Phenobarbital versus untreated rat 3D liver microtissues

Spheroids of rat hepatocytes were exposed to 750 µM phenobarbital for 72 h and compared with untreated spheroids. Phenobarbital activates the nuclear receptor CAR, which switches on genes for drug-metabolizing enzymes, most famously the CYP2B family; this time point was chosen as peak induction of Cyp2b2 transcripts.

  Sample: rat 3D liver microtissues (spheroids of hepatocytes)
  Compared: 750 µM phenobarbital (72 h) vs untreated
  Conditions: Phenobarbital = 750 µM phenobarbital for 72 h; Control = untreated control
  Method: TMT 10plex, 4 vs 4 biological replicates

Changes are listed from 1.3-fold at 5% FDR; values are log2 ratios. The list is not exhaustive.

Of 880 proteins tested, 11 were higher and 10 lower in “Phenobarbital” than in “Control”.

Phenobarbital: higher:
Gene,Accession,Protein name,Log2 ratio
Cyp2b1,A0A140UHW7,Cytochrome P450 2B1,+5.0
Cyp2b2,F7FBM8,Cytochrome P450 2B2,+3.5
Cyp2c24,F1M0F9,"Cytochrome P450, family 2, subfamily c, polypeptide 24",+1.4
Ugt2b17,A0A0G2JUD3,UDP-glucuronosyltransferase 2B17,+1.0
Cyp2c6,P05178,Cytochrome P450 2C6,+0.9
LOC100361547,D4A253,"Cytochrome P450, family 2, subfamily c, polypeptide 7-like",+0.8
Aldh1a7,P13601,"Aldehyde dehydrogenase, cytosolic 1",+0.7
Cyp2c70,P19225,Cytochrome P450 2C70,+0.6
Gsta2,B6DYP7,Glutathione S-transferase alpha 2,+0.5
Aldh1a1,A0A0H2UHP1,Retinal dehydrogenase 1,+0.5
Gsta4,A9UMW1,Glutathione S-transferase alpha 4,+0.5

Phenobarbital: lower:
Gene name,Accession,Name,Log2 ratio
A2m,P06238,Alpha-2-macroglobulin,-0.6
LOC299282,A0A0G2K9B1,Serine protease inhibitor A3N,-0.6
Fgg,P02680,Fibrinogen gamma chain,-0.5
Fgb,P14480,Fibrinogen beta chain,-0.5
Clu,G3V836,Clusterin,-0.5
Fn1,A0A096P6L8,Fibronectin,-0.5
Kng2,Q5PQU1,Kininogen 1,-0.4
Tf,A0A0G2QC06,Serotransferrin,-0.4
Fga,Q7TQ70,Fibrinogen alpha chain,-0.4
Kng1,A0A0G2JVQ5,Kininogen-1,-0.4

Cyp2b1 and Cyp2b2, the textbook phenobarbital-inducible cytochromes in rat, rise most strongly, followed by several Cyp2c forms, a UDP-glucuronosyltransferase, alpha-class glutathione S-transferases and aldehyde dehydrogenases, all typical CAR-regulated phase I and II genes. The two Cyp2b forms are very similar in sequence, so their separate quantities rest on few distinguishing peptides. The modest decreases fall on plasma proteins secreted by hepatocytes, such as fibrinogen chains, alpha-2-macroglobulin, kininogens and transferrin.